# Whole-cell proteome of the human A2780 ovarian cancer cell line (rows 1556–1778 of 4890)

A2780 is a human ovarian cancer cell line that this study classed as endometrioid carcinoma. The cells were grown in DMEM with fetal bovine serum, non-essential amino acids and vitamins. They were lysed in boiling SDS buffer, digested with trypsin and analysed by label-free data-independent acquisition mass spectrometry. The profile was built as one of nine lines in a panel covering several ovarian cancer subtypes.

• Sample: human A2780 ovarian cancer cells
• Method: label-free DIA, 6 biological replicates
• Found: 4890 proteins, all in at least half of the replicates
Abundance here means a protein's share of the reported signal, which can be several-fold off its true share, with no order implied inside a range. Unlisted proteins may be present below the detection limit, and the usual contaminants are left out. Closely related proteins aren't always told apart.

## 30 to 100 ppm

| gene | name |
| --- | --- |
| ABCF2 | ATP-binding cassette sub-family F member 2 |
| ACAD9 | Complex I assembly factor ACAD9, mitochondrial |
| ACADVL | Very long-chain specific acyl-CoA dehydrogenase, mitochondrial |
| ACBD3 | Golgi resident protein GCP60 |
| ACSS2 | Acetyl-coenzyme A synthetase, cytoplasmic |
| ACTG1 | Actin, cytoplasmic 2 |
| ADI1 | Acireductone dioxygenase |
| ADPRS | ADP-ribosylhydrolase ARH3 |
| AKR1B10 | Aldo-keto reductase family 1 member B10 |
| ALDH16A1 | Aldehyde dehydrogenase family 16 member A1 |
| ALG5 | Dolichyl-phosphate beta-glucosyltransferase |
| AP1S1 | AP-1 complex subunit sigma-1A |
| APMAP | Adipocyte plasma membrane-associated protein |
| APOE | Apolipoprotein E |
| ARFGAP2 | ADP-ribosylation factor GTPase-activating protein 2 |
| ARID3A | AT-rich interactive domain-containing protein 3A |
| ARL8A/ARL8B | ADP-ribosylation factor-like protein 8A |
| ATAD3A | ATPase family AAA domain-containing protein 3A |
| ATP6V0D1 | V-type proton ATPase subunit d 1 |
| B2M | Beta-2-microglobulin |
| BOP1 | Ribosome biogenesis protein BOP1 |
| BTAF1 | TATA-binding protein-associated factor 172 |
| CAPNS1 | Calpain small subunit 1 |
| CARHSP1 | Calcium-regulated heat-stable protein 1 |
| CAT | Catalase |
| CDC23 | Cell division cycle protein 23 homolog |
| CELF1 | CUGBP Elav-like family member 1 |
| CHAMP1 | Chromosome alignment-maintaining phosphoprotein 1 |
| CLPX | ATP-dependent clpX-like chaperone, mitochondrial |
| CPSF2 | Cleavage and polyadenylation specificity factor subunit 2 |
| CSNK2A2 | Casein kinase II subunit alpha' |
| CTBP1 | C-terminal-binding protein 1 |
| CTNNBL1 | Beta-catenin-like protein 1 |
| CTPS2 | CTP synthase 2 |
| CWF19L1 | CWF19-like protein 1 |
| DCXR | L-xylulose reductase |
| DDX27 | Probable ATP-dependent RNA helicase DDX27 |
| DDX50 | ATP-dependent RNA helicase DDX50 |
| DERL1 | Derlin-1 |
| DIMT1 | Dimethyladenosine transferase |
| DNAJC7 | DnaJ homolog subfamily C member 7 |
| DNAJC9 | DnaJ homolog subfamily C member 9 |
| DRG2 | Developmentally-regulated GTP-binding protein 2 |
| DYNLRB1 | Dynein light chain roadblock-type 1 |
| EBNA1BP2 | Probable rRNA-processing protein EBP2 |
| EIF2AK2 | Interferon-induced, double-stranded RNA-activated protein kinase |
| EIF4EBP1 | Eukaryotic translation initiation factor 4E-binding protein 1 |
| EPS15L1 | Epidermal growth factor receptor substrate 15-like 1 |
| ERAL1 | GTPase Era, mitochondrial |
| ERCC3 | General transcription and DNA repair factor IIH helicase/translocase subunit XPB |
| ERG28 | Ergosterol biosynthetic protein 28 homolog |
| ETHE1 | Persulfide dioxygenase ETHE1, mitochondrial |
| EXOSC2 | Exosome complex component RRP4 |
| FIP1L1 | Pre-mRNA 3'-end-processing factor FIP1 |
| FKBP14 | Peptidyl-prolyl cis-trans isomerase FKBP14 |
| FKBP9 | Peptidyl-prolyl cis-trans isomerase FKBP9 |
| FMC1 | Protein FMC1 homolog |
| FZD2 | Frizzled-2 |
| GDI1 | Rab GDP dissociation inhibitor alpha |
| GEMIN5 | Gem-associated protein 5 |
| GGCT | Gamma-glutamylcyclotransferase |
| GLRX5 | Glutaredoxin-related protein 5, mitochondrial |
| GNAI2 | Guanine nucleotide-binding protein G(i) subunit alpha-2 |
| GNAS | Guanine nucleotide-binding protein G(s) subunit alpha isoforms short |
| GNB1 | Guanine nucleotide-binding protein G(I)/G(S)/G(T) subunit beta-1 |
| GNL1 | Guanine nucleotide-binding protein-like 1 |
| GNL3L | Guanine nucleotide-binding protein-like 3-like protein |
| GOLGA4 | Golgin subfamily A member 4 |
| GRHPR | Glyoxylate reductase/hydroxypyruvate reductase |
| GTF2F1 | General transcription factor IIF subunit 1 |
| HACD2 | Very-long-chain (3R)-3-hydroxyacyl-CoA dehydratase 2 |
| HGS | Hepatocyte growth factor-regulated tyrosine kinase substrate |
| HIBADH | 3-hydroxyisobutyrate dehydrogenase, mitochondrial |
| HIKESHI | Protein Hikeshi |
| HINT1 | Adenosine 5'-monophosphoramidase HINT1 |
| HMGN5 | High mobility group nucleosome-binding domain-containing protein 5 |
| HSPA4L | Heat shock 70 kDa protein 4L |
| ICMT | Protein-S-isoprenylcysteine O-methyltransferase |
| IFIT5 | Interferon-induced protein with tetratricopeptide repeats 5 |
| IGF2R | Cation-independent mannose-6-phosphate receptor |
| IMP3 | U3 small nucleolar ribonucleoprotein protein IMP3 |
| ISG15 | Ubiquitin-like protein ISG15 |
| ISY1 | Pre-mRNA-splicing factor ISY1 homolog |
| ITGA5 | Integrin alpha-5 |
| IWS1 | Protein IWS1 homolog |
| JPT1 | Jupiter microtubule associated homolog 1 |
| KIF1A | Kinesin-like protein KIF1A |
| LAMC1 | Laminin subunit gamma-1 |
| LMCD1 | LIM and cysteine-rich domains protein 1 |
| LPCAT3 | Lysophospholipid acyltransferase 5 |
| LRBA | Lipopolysaccharide-responsive and beige-like anchor protein |
| LSM14A | Protein LSM14 homolog A |
| M6PR | Cation-dependent mannose-6-phosphate receptor |
| MAGT1 | Dolichyl-diphosphooligosaccharide--protein glycosyltransferase subunit MAGT1 |
| MAVS | Mitochondrial antiviral-signaling protein |
| MDN1 | Midasin |
| MMS19 | MMS19 nucleotide excision repair protein homolog |
| MOB4 | MOB-like protein phocein |
| MRPL24 | Large ribosomal subunit protein uL24m |
| MRPL28 | Large ribosomal subunit protein bL28m |
| MRPL50 | Large ribosomal subunit protein mL50 |
| MRPS2 | Small ribosomal subunit protein uS2m |
| MRPS22 | Small ribosomal subunit protein mS22 |
| MRPS6 | Small ribosomal subunit protein bS6m |
| MT-CO1 | Cytochrome c oxidase subunit 1 |
| NAA25 | N-alpha-acetyltransferase 25, NatB auxiliary subunit |
| NANS | N-acetylneuraminate-9-phosphate synthase |
| NAPA | Alpha-soluble NSF attachment protein |
| NCAPH | Condensin complex subunit 2 |
| NCBP2 | Nuclear cap-binding protein subunit 2 |
| NDUFB8 | NADH dehydrogenase [ubiquinone] 1 beta subcomplex subunit 8, mitochondrial |
| NEU1 | Sialidase-1 |
| NIPSNAP1 | Protein NipSnap homolog 1 |
| NME3 | Nucleoside diphosphate kinase 3 |
| NMI | N-myc-interactor |
| NOB1 | RNA-binding protein NOB1 |
| NSFL1C | NSFL1 cofactor p47 |
| NUP160 | Nuclear pore complex protein Nup160 |
| NUP188 | Nucleoporin NUP188 |
| NUP50 | Nuclear pore complex protein Nup50 |
| NUP54 | Nucleoporin p54 |
| NUP98 | Nuclear pore complex protein Nup98-Nup96 |
| OAT | Ornithine aminotransferase, mitochondrial |
| OGA | Protein O-GlcNAcase |
| OSBP | Oxysterol-binding protein 1 |
| OSTC | Oligosaccharyltransferase complex subunit OSTC |
| OXCT1 | Succinyl-CoA:3-ketoacid coenzyme A transferase 1, mitochondrial |
| P3H1 | Prolyl 3-hydroxylase 1 |
| PABPN1 | Polyadenylate-binding protein 2 |
| PAF1 | RNA polymerase II-associated factor 1 homolog |
| PAIP1 | Polyadenylate-binding protein-interacting protein 1 |
| PANK4 | 4'-phosphopantetheine phosphatase |
| PARP14 | Protein mono-ADP-ribosyltransferase PARP14 |
| PBK | Lymphokine-activated killer T-cell-originated protein kinase |
| PDPR | Pyruvate dehydrogenase phosphatase regulatory subunit, mitochondrial |
| PFKL | ATP-dependent 6-phosphofructokinase, liver type |
| PHF6 | PHD finger protein 6 |
| PHYKPL | 5-phosphohydroxy-L-lysine phospho-lyase |
| PLAA | Phospholipase A-2-activating protein |
| PLCB3 | 1-phosphatidylinositol 4,5-bisphosphate phosphodiesterase beta-3 |
| PMVK | Phosphomevalonate kinase |
| POLR2E | DNA-directed RNA polymerases I, II, and III subunit RPABC1 |
| PPIH | Peptidyl-prolyl cis-trans isomerase H |
| PPP1CB | Serine/threonine-protein phosphatase PP1-beta catalytic subunit |
| PPP1R14B | Protein phosphatase 1 regulatory subunit 14B |
| PPP1R7 | Protein phosphatase 1 regulatory subunit 7 |
| PPP2R5D | Serine/threonine-protein phosphatase 2A 56 kDa regulatory subunit delta isoform |
| PPP6C | Serine/threonine-protein phosphatase 6 catalytic subunit |
| PPT1 | Palmitoyl-protein thioesterase 1 |
| PRAF2 | PRA1 family protein 2 |
| PRKAA1 | 5'-AMP-activated protein kinase catalytic subunit alpha-1 |
| PRKAR1A | cAMP-dependent protein kinase type I-alpha regulatory subunit |
| PROS1 | Vitamin K-dependent protein S |
| PRPF4 | U4/U6 small nuclear ribonucleoprotein Prp4 |
| PRRX2 | Paired mesoderm homeobox protein 2 |
| PSME4 | Proteasome activator complex subunit 4 |
| PTGR1 | Prostaglandin reductase 1 |
| PTPN1 | Tyrosine-protein phosphatase non-receptor type 1 |
| RAB3GAP2 | Rab3 GTPase-activating protein non-catalytic subunit |
| RAB5A | Ras-related protein Rab-5A |
| RAD50 | DNA repair protein RAD50 |
| RAP1GDS1 | Rap1 GTPase-GDP dissociation stimulator 1 |
| RAVER1 | Ribonucleoprotein PTB-binding 1 |
| RBM34 | RNA-binding protein 34 |
| REEP5 | Receptor expression-enhancing protein 5 |
| ROMO1 | Reactive oxygen species modulator 1 |
| RRP12 | RRP12-like protein |
| S100A4 | Protein S100-A4 |
| SCARB1 | Scavenger receptor class B member 1 |
| SCO1 | Protein SCO1 homolog, mitochondrial |
| SH3PXD2B | SH3 and PX domain-containing protein 2B |
| SHC1 | SHC-transforming protein 1 |
| SIN3A | Paired amphipathic helix protein Sin3a |
| SLC4A2 | Anion exchange protein 2 |
| SMNDC1 | Survival of motor neuron-related-splicing factor 30 |
| SNRPGP15/SNRPG | Putative small nuclear ribonucleoprotein G-like protein 15 |
| SNX12 | Sorting nexin-12 |
| SORD | Sorbitol dehydrogenase |
| SRPRB | Signal recognition particle receptor subunit beta |
| STAT3 | Signal transducer and activator of transcription 3 |
| STK24 | Serine/threonine-protein kinase 24 |
| STRBP | Spermatid perinuclear RNA-binding protein |
| STRN4 | Striatin-4 |
| STX17 | Syntaxin-17 |
| SUMF2 | Inactive C-alpha-formylglycine-generating enzyme 2 |
| SUPT5H | Transcription elongation factor SPT5 |
| TAF15 | TATA-binding protein-associated factor 2N |
| TARS2 | Threonine--tRNA ligase, mitochondrial |
| TBCC | Tubulin-specific chaperone C |
| TBCE | Tubulin-specific chaperone E |
| TEX10 | Testis-expressed protein 10 |
| TFAM | Transcription factor A, mitochondrial |
| THOC2 | THO complex subunit 2 |
| TIMM13 | Mitochondrial import inner membrane translocase subunit Tim13 |
| TIPRL | TIP41-like protein |
| TMEM126A | Transmembrane protein 126A |
| TMEM43 | Transmembrane protein 43 |
| TNFAIP2 | Tumor necrosis factor alpha-induced protein 2 |
| TRA2B | Transformer-2 protein homolog beta |
| TRAM1 | Translocating chain-associated membrane protein 1 |
| TRUB1 | Pseudouridylate synthase TRUB1 |
| TSR1 | Pre-rRNA-processing protein TSR1 homolog |
| TWF2 | Twinfilin-2 |
| UAP1 | UDP-N-acetylhexosamine pyrophosphorylase |
| UBA5 | Ubiquitin-like modifier-activating enzyme 5 |
| UBE2Z | Ubiquitin-conjugating enzyme E2 Z |
| UBL5 | Ubiquitin-like protein 5 |
| UFD1 | Ubiquitin recognition factor in ER-associated degradation protein 1 |
| UQCRQ | Cytochrome b-c1 complex subunit 8 |
| UROD | Uroporphyrinogen decarboxylase |
| USP47 | Ubiquitin carboxyl-terminal hydrolase 47 |
| UTP15 | U3 small nucleolar RNA-associated protein 15 homolog |
| VAV2 | Guanine nucleotide exchange factor VAV2 |
| VPS13C | Intermembrane lipid transfer protein VPS13C |
| VRK1 | Serine/threonine-protein kinase VRK1 |
| WASF2 | Actin-binding protein WASF2 |
| WBP11 | WW domain-binding protein 11 |
| WDHD1 | WD repeat and HMG-box DNA-binding protein 1 |
| WDR12 | Ribosome biogenesis protein WDR12 |
| YBX3 | Y-box-binding protein 3 |
| YTHDF3 | YTH domain-containing family protein 3 |
| ZC3HC1 | Zinc finger C3HC-type protein 1 |
| ZYX | Zyxin |